## Ddx39b (Spliceosome RNA helicase Ddx39b) in Mus musculus (entries 1 to 248 of 497)

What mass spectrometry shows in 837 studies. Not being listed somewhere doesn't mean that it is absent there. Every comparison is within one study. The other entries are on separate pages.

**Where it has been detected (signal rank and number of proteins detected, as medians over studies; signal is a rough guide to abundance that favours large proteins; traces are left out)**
neocortex	no. 54 of 5100 (1 study)
spleen T cells	no. 50 of 3300 (1 study)
preMegE bone marrow progenitors	no. 59 of 4200 (1 study)
thymus	no. 90 of 7800 (3 studies, 76 to 110)
splenic marginal zone B cells	no. 76 of 4900 (1 study)
marginal zone B cells	no. 77 of 4900 (1 study)
somites	no. 99 of 7500 (1 study)
preCFU-E bone marrow progenitors	no. 80 of 4400 (1 study)
anterior presomitic mesoderm	no. 110 of 7500 (1 study)
AML cells	no. 100 of 5600 (1 study)
tail tendon	no. 68 of 2300 (1 study)
ovary	no. 130 of 6900 (2 studies, 110 to 140)
head	no. 120 of 5800 (1 study)
posterior presomitic mesoderm	no. 140 of 7400 (1 study)
neural progenitor cells	no. 80 of 2400 (3 studies, 70 to 120)
gastruloids	no. 120 of 5000 (1 study)
fetal liver HSPCs	no. 100 of 3800 (1 study)
Ba/F3 cells	no. 120 of 4900 (3 studies, 120 to 690)
blood progenitor cells	no. 160 of 8300 (1 study)
bone marrow inflammatory monocytes	no. 150 of 6700 (1 study)
spinal cord stem cell cultures	no. 130 of 4900 (1 study)
cerebral microvessels	no. 87 of 2300 (1 study)
cortical neurons (Mus musculus with West Nile virus)	no. 130 of 4800 (1 study)
activated splenocytes	no. 130 of 5000 (1 study)
retinal progenitor cells	no. 130 of 4700 (1 study)
bone marrow pro/pre-B cells	no. 120 of 4200 (1 study)
lung adenocarcinoma cells	no. 140 of 5500 (1 study)
MIN6 cells	no. 150 of 5600 (2 studies, 95 to 200)
rod photoreceptors	no. 68 of 1100 (1 study)
lung tumor	no. 150 of 5000 (2 studies, 85 to 210)
cortical thymic epithelial cells	no. 120 of 2900 (1 study)
orthotopic ovarian tumor	no. 65 of 930 (1 study)
embryonic cerebral cortex	no. 170 of 6200 (2 studies, 120 to 220)
muscle stem cells	no. 170 of 5900 (2 studies, 100 to 230)
spermatocytes	no. 190 of 7000 (1 study)
neural retina	no. 180 of 6200 (2 studies, 140 to 210)
cone photoreceptors	no. 75 of 1100 (1 study)
cortical GFP-negative cells	no. 140 of 3900 (2 studies, 88 to 190)
distal colon	no. 170 of 6000 (1 study)
microglia	no. 170 of 5600 (10 studies, middle half 140 to 290)
iKras PDAC cells	no. 160 of 5100 (1 study)
naive CD4+ T cells	no. 140 of 3500 (4 studies, 88 to 360)
γδT17 cells	no. 180 of 6100 (1 study)
splenic CD4+ T cells	no. 97 of 1700 (1 study)
primary myoblasts	no. 160 of 4100 (1 study)
Y1 cells	no. 140 of 3400 (1 study)
spinal cord macrophages	no. 230 of 8400 (1 study)
fibroblasts	no. 200 of 6400 (2 studies, 130 to 280)
spleen	no. 200 of 6300 (12 studies, middle half 140 to 270)
proximal colon	no. 200 of 5900 (1 study)
alveolar type 2 cells	no. 160 of 3700 (1 study)
pluripotent stem cells	no. 220 of 7000 (1 study)
nucleus pulposus	no. 180 of 4300 (1 study)
pre-B cells	no. 150 of 3000 (2 studies, 130 to 170)
natural killer cells	no. 180 of 4600 (2 studies, 170 to 200)
Neuro-2a cells	no. 200 of 5200 (4 studies, 110 to 480)
glomerular endothelial cells	no. 170 of 4000 (1 study)
neuroblastoma tumor	no. 260 of 8200 (2 studies, 210 to 300)
neural stem cells	no. 170 of 3600 (4 studies, 96 to 350)
hepatoma cells	no. 260 of 8600 (1 study)
CD4+ T cells	no. 230 of 6600 (8 studies, middle half 140 to 300)
retina	no. 160 of 3100 (15 studies, middle half 140 to 220)
kidney glomerulus	no. 280 of 8800 (1 study)
T cells	no. 210 of 5100 (4 studies, 150 to 1100)
naive CD8+ T cells	no. 200 of 4700 (2 studies, 76 to 330)
immortalized macrophages	no. 180 of 3400 (2 studies, 140 to 220)
spleen B cells	no. 240 of 5900 (2 studies, 65 to 410)
colon (Mus musculus with Citrobacter rodentium)	no. 220 of 4700 (1 study)
testis	no. 240 of 5900 (7 studies, 97 to 570)
activated B cells	no. 280 of 7800 (2 studies, 170 to 390)
astrocytes	no. 260 of 6800 (2 studies, 200 to 330)
spermatogonia	no. 250 of 5900 (2 studies, 160 to 330)
NCU10K cells	no. 200 of 3600 (1 study)
cancer-associated fibroblasts	no. 250 of 5500 (1 study)
skin fibroblasts	no. 240 of 5400 (1 study)
bone marrow neutrophils	no. 210 of 3700 (4 studies, 130 to 420)
dentate gyrus granule cell layer	no. 210 of 3700 (1 study)
lung neutrophils	no. 220 of 4000 (2 studies, 190 to 240)
bone marrow	no. 230 of 4400 (4 studies, 140 to 290)
hematopoietic stem cells	no. 140 of 1500 (3 studies, 130 to 160)
cultured microglia	no. 290 of 7000 (1 study)
RAW264.7 cells	no. 220 of 3800 (6 studies, 95 to 1200)
liver endothelial cells	no. 230 of 4100 (1 study)
hematopoietic progenitor cells	no. 300 of 6600 (1 study)
blood myeloid cells	no. 280 of 6000 (1 study)
Hoxb8 progenitor cells	no. 250 of 4800 (1 study)
intestinal organoids	no. 250 of 4600 (3 studies, 250 to 800)
blood basophils	no. 220 of 3700 (1 study)
forebrain excitatory neurons	no. 260 of 4700 (1 study)
induced regulatory T cells	no. 240 of 3800 (1 study)
round spermatids	no. 310 of 6100 (2 studies, 140 to 480)
CGR8 cells	no. 300 of 6000 (1 study)
J774A.1 cells	no. 300 of 5900 (1 study)
intestinal epithelial cells	no. 340 of 7300 (1 study)
PMJ2-R cells	no. 79 of 370 (1 study)
pancreatic cancer cells	no. 350 of 7100 (1 study)
CD8+ T cells	no. 340 of 6500 (15 studies, middle half 170 to 600)
bone marrow monocytes	no. 270 of 4100 (1 study)
3T3-L1 adipocytes	no. 230 of 3000 (1 study)
forebrain	no. 370 of 7600 (1 study)
preosteoclasts	no. 320 of 5600 (1 study)
sublingual gland	no. 280 of 3900 (1 study)
mesangial cells	no. 260 of 3500 (1 study)
RAW264.7 cells (Mus musculus with Streptococcus suis)	no. 240 of 2800 (1 study)
reprogrammed hepatocytes	no. 280 of 3800 (1 study)
Pfa1 embryonic fibroblasts	no. 200 of 1900 (1 study)
cortical projection neurons	no. 180 of 1400 (1 study)
peritoneal macrophages	no. 380 of 6800 (1 study)
AML12 cells	no. 300 of 4100 (3 studies, 210 to 620)
cortical cultures (Mus musculus with Human alphaherpesvirus 1)	no. 300 of 4100 (1 study)
peritoneal exudate cells	no. 340 of 4700 (1 study)
splenic red pulp macrophages	no. 390 of 6400 (1 study)
cortical neurons	no. 340 of 4900 (9 studies, middle half 200 to 400)
macrophages	no. 360 of 5500 (2 studies, 200 to 530)
cardiac endothelial cells	no. 230 of 2100 (1 study)
LLC cells	no. 360 of 5500 (1 study)
midbrain	no. 360 of 5100 (1 study)
calvarial osteoblasts	no. 350 of 4800 (1 study)
Hoxb8-FL cells	no. 260 of 2600 (1 study)
NSC-34 cells	no. 400 of 6300 (1 study)
hepatocellular carcinoma tumor	no. 170 of 1100 (1 study)
IMG microglial cells	no. 450 of 7700 (2 studies, 330 to 570)
dorsal root ganglion macrophages	no. 220 of 1900 (1 study)
pancreatic epithelial cells	no. 380 of 5400 (1 study)
Th17 cells	no. 350 of 4600 (2 studies, 300 to 390)
pancreatic islets	no. 380 of 5500 (7 studies, 81 to 570)
TtT/GF cells	no. 240 of 2000 (1 study)
LSK hematopoietic stem and progenitor cells	no. 210 of 1500 (1 study)
embryo head	no. 460 of 7400 (1 study)
mixed forebrain culture	no. 310 of 3300 (1 study)
Hoxb8-derived macrophages	no. 390 of 5100 (2 studies, 360 to 420)
lung	no. 420 of 5700 (18 studies, middle half 380 to 550)
B cells	no. 440 of 6000 (3 studies, 95 to 1000)
embryonic stem cells	no. 390 of 4900 (26 studies, middle half 150 to 730)
ileum	no. 350 of 3800 (2 studies, 160 to 530)
kidney medullary cells	no. 370 of 4200 (1 study)
peritoneal mast cells	no. 390 of 4700 (1 study)
lung fibroblasts	no. 480 of 7100 (1 study)
forepaw	no. 340 of 3500 (1 study)
trachea	no. 210 of 1300 (1 study)
granulosa cells	no. 330 of 3200 (1 study)
tenocytes	no. 460 of 6200 (1 study)
Th2 cells	no. 500 of 7200 (2 studies, 260 to 730)
mast cells	no. 480 of 6600 (1 study)
cardiac outflow tract	no. 470 of 6200 (1 study)
spinal cord neural stem cells	no. 440 of 5400 (1 study)
cortical cultures	no. 310 of 2700 (2 studies, 220 to 400)
colon	no. 350 of 3300 (12 studies, middle half 290 to 410)
lung endothelial cells	no. 180 of 900 (1 study)
NIH-3T3 cells	no. 390 of 4300 (9 studies, middle half 220 to 880)
brain interstitial fluid	no. 140 of 510 (1 study)
olfactory bulb	no. 370 of 3600 (3 studies, 320 to 620)
inhibitory forebrain neurons	no. 380 of 3800 (1 study)
hippocampal graft (Homo sapiens with Mus musculus)	no. 540 of 7600 (1 study)
leukemia stem cells	no. 490 of 6100 (2 studies, 260 to 710)
immortalized bone marrow-derived macrophages	no. 420 of 4400 (5 studies, 130 to 820)
primary neurons	no. 610 of 9200 (1 study)
dentate gyrus	no. 390 of 3800 (2 studies, 340 to 450)
blastocyst	no. 420 of 4300 (4 studies, 150 to 810)
cecum	no. 420 of 4200 (1 study)
colon crypt stem cells	no. 260 of 1600 (1 study)
mIMCD-3 cells	no. 460 of 5100 (2 studies, 420 to 500)
hippocampal neurons	no. 560 of 7300 (2 studies, 510 to 600)
glomeruli	no. 640 of 9700 (1 study)
T-cell blasts	no. 420 of 4100 (1 study)
skeletal muscle endothelial cells	no. 190 of 810 (1 study)
podocytes	no. 490 of 5500 (2 studies, 280 to 710)
bone marrow stromal cells	no. 190 of 800 (1 study)
C2C12 myotubes	no. 420 of 3800 (3 studies, 88 to 470)
embryonic fibroblasts	no. 470 of 4800 (26 studies, middle half 350 to 680)
B16 cells	no. 510 of 5600 (1 study)
gonadal white adipocytes	no. 600 of 7600 (1 study)
back skin	no. 410 of 3600 (1 study)
lung tumor-derived cells	no. 300 of 1800 (1 study)
submandibular gland	no. 430 of 3900 (1 study)
cerebellum	no. 470 of 4500 (10 studies, middle half 350 to 550)
pancreatic cancer organoids	no. 500 of 5100 (1 study)
large intestine	no. 600 of 7300 (1 study)
pericytes	no. 500 of 5000 (1 study)
hippocampal slice culture	no. 300 of 1800 (1 study)
hippocampal CA pyramidal cell layer	no. 440 of 3800 (1 study)
cortex	no. 390 of 2900 (4 studies, 230 to 2200)
periodontal ligament	no. 160 of 500 (1 study)
Paneth cells	no. 500 of 4600 (1 study)
cytotoxic T cells	no. 600 of 6600 (5 studies, 550 to 660)
BMA3.1A7 cells	no. 550 of 5500 (1 study)
Hepa 1-6 cells	no. 580 of 6100 (2 studies, 390 to 770)
heart endothelial cells	no. 210 of 820 (1 study)
colon tuft cells	no. 220 of 830 (1 study)
cornea	no. 250 of 1100 (1 study)
gastric epithelial cells	no. 500 of 4400 (1 study)
BV-2 cells	no. 600 of 6000 (5 studies, 160 to 1100)
dendritic cells	no. 180 of 560 (1 study)
Hoxb8-derived neutrophils	no. 490 of 3900 (1 study)
glomerulus	no. 500 of 4200 (5 studies, 280 to 1200)
stomach	no. 690 of 7700 (3 studies, 260 to 710)
colon absorptive progenitor cells	no. 320 of 1600 (1 study)
kidney (Mus musculus with Mouse kidney parvovirus)	no. 360 of 2100 (1 study)
kidney tubules	no. 620 of 6100 (2 studies, 580 to 660)
CT26 cells	no. 370 of 2100 (1 study)
hypothalamus	no. 620 of 6000 (7 studies, 520 to 1000)
embryo	no. 600 of 5400 (2 studies, 250 to 950)
cerebral cortex	no. 590 of 5300 (12 studies, middle half 340 to 830)
lineage-negative bone marrow cells	no. 520 of 4000 (1 study)
right atrium	no. 610 of 5500 (2 studies, 460 to 760)
liver sinusoidal endothelial cells	no. 660 of 6500 (1 study)
Paneth cells (Mus musculus with Salmonella enterica)	no. 560 of 4600 (1 study)
cortico-hippocampal neurons	no. 520 of 3800 (1 study)
colon secretory progenitor cells	no. 280 of 1100 (1 study)
activated T cells	no. 400 of 2300 (1 study)
thoracic aorta	no. 760 of 7900 (1 study)
thalamus	no. 610 of 5200 (2 studies, 590 to 630)
left atrium	no. 620 of 5300 (2 studies, 480 to 760)
activated CD4+ T cells	no. 580 of 4600 (2 studies, 570 to 590)
morula	no. 560 of 4300 (2 studies, 360 to 770)
type II pneumocytes	no. 350 of 1600 (1 study)
colon enterocytes	no. 340 of 1500 (1 study)
GT1-7 cells	no. 530 of 3700 (1 study)
oocytes and preimplantation embryos	no. 450 of 2600 (1 study)
middle cerebral artery	no. 290 of 1100 (1 study)
bone marrow-derived dendritic cells	no. 480 of 2900 (2 studies, 360 to 590)
diaphragm	no. 700 of 6100 (1 study)
small intestine	no. 690 of 6000 (2 studies, 540 to 840)
brain endothelial cells	no. 500 of 3100 (7 studies, 130 to 790)
brain	no. 650 of 5200 (38 studies, middle half 520 to 920)
jejunum	no. 610 of 4500 (4 studies, 170 to 930)
subcutaneous adipose tissue	no. 720 of 6200 (2 studies, 700 to 750)
Pfa1 cells	no. 580 of 4100 (1 study)
calvaria	no. 620 of 4600 (1 study)
bone marrow-derived dendritic cells (Mus musculus with Murine coronavirus)	no. 470 of 2600 (1 study)
brainstem	no. 660 of 5000 (2 studies, 410 to 900)
peripheral nerve	no. 510 of 2900 (1 study)
mini-oocytes	no. 730 of 6000 (1 study)
muscle satellite cells	no. 490 of 2700 (1 study)
forearm bone	no. 780 of 6400 (1 study)
paw skin	no. 810 of 6900 (2 studies, 730 to 890)
KP-1 cells	no. 590 of 3600 (1 study)
late 2-cell embryo	no. 710 of 5200 (2 studies, 710 to 720)
visceral adipose tissue	no. 790 of 6300 (2 studies, 770 to 810)
prostate	no. 560 of 3100 (2 studies, 470 to 640)
frontal cortex	no. 740 of 5400 (2 studies, 610 to 880)
pulmonary artery smooth muscle cells	no. 480 of 2200 (1 study)
dorsal root ganglion	no. 900 of 7900 (3 studies, 580 to 1200)
KPK cells	no. 620 of 3700 (1 study)
ML-1 cells	no. 860 of 7000 (1 study)
gonadal adipose tissue	no. 830 of 6400 (1 study)
bEnd.3 cells	no. 760 of 5300 (2 studies, 160 to 1400)
bone marrow-derived macrophages	no. 620 of 3600 (13 studies, middle half 530 to 960)